**CHLRE_06g278239v5, RRM domain-containing protein in Chlamydomonas reinhardtii**

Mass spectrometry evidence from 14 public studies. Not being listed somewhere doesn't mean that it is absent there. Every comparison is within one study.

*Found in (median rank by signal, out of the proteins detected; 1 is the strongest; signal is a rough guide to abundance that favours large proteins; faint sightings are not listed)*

cultured cells [#840 of 2600 (12 studies, middle half 700 to 1000)]

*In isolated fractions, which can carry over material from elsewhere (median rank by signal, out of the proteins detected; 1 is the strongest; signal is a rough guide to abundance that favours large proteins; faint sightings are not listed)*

cultured cells, nucleus [#17 of 460 (1 study)]
cultured cells, extracellular vesicles [#360 of 1400 (1 study)]